**Bos taurus 26S proteasome non-ATPase regulatory subunit 7 (PSMD7)**

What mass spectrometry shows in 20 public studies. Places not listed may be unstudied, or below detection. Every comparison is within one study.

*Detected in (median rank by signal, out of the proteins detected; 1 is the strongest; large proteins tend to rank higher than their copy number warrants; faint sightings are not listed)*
• peripheral blood lymphocytes — #510 of 1900 (1 study)
• submandibular gland — #660 of 3100 (1 study)
• soft palate epithelial cells (Bos taurus with Foot-and-mouth disease virus) — #600 of 2400 (1 study)
• granulosa cells — #800 of 4100 (1 study)
• myoblasts — #920 of 4800 (1 study)
• anterior pituitary — #820 of 3800 (1 study)
• rumen epithelium — #730 of 3000 (1 study)
• arcuate nucleus — #1200 of 4300 (1 study)
• kidney — #1300 of 5200 (1 study)
• MDBK cells — #1100 of 3100 (1 study)
• MDBK cells (Bos taurus with Caprine alphaherpesvirus 1) — #1100 of 3100 (1 study)
• milk somatic cells — #800 of 1500 (1 study)
• blastocyst — #980 of 2200 (2 studies, 920 to 1000)
• testis — #1500 of 4400 (1 study)
• sperm — #980 of 1700 (3 studies, 820 to 1600)
• corpus luteum — #1000 of 1700 (1 study)
• cumulus cells — #1200 of 2100 (1 study)
• 8-12 cell embryo — #1100 of 1600 (1 study)

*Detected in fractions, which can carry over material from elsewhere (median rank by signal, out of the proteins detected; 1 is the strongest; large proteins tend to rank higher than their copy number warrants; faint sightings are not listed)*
• seminal plasma, extracellular vesicles — #500 of 1800 (1 study)

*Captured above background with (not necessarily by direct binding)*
• MCP21 (anti-alpha2) pull-down vs OX8 control antibody pull-down — immunoprecipitates from bovine testis — 6.2-fold (n=4)
• anti-alpha4s pull-down vs OX8 control antibody pull-down — immunoprecipitates from bovine testis — 5-fold (n=4)